## GBA1 – Lysosomal acid glucosylceramidase in Bos taurus [Q2KHZ8]

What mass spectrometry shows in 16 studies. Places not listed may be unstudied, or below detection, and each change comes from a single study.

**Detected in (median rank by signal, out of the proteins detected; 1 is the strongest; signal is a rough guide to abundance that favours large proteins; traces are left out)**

  anterior pituitary | rank 660 of 3800 (1 study)
  embryo | rank 450 of 1700 (1 study)
  liver | rank 340 of 720 (1 study)
  8-12 cell embryo | rank 520 of 1600 (1 study)
  myoblasts | rank 930 of 4800 (1 study)
  kidney | rank 1000 of 5200 (1 study)
  4-6 cell embryo | rank 590 of 1600 (1 study)
  arcuate nucleus | rank 980 of 4300 (1 study)
  vitreous humor | rank 600 of 1200 (1 study)
  cumulus cells | rank 870 of 2100 (1 study)
  testis | rank 1300 of 4400 (1 study)
  granulosa cells | rank 1400 of 4100 (1 study)
  blastocyst | rank 1000 of 2200 (2 studies, 830 to 1200)
  corpus luteum | rank 920 of 1700 (1 study)
  rumen epithelium | rank 1900 of 3000 (1 study)

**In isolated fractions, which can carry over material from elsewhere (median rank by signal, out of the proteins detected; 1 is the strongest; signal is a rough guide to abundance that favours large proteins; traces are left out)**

  rod outer segments, membranes | rank 570 of 2900 (1 study)

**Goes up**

  heat inactivation after EV depletion vs no heat inactivation, in small extracellular vesicles isolated by ultracentrifugation from foetal bovine serum: 2× (n=3)
  conventional differentiation medium vs undifferentiated myoblasts in myoblast medium, in primary bovine myoblast lines derived from skeletal muscle and expanded in culture: 2.7× (n=2)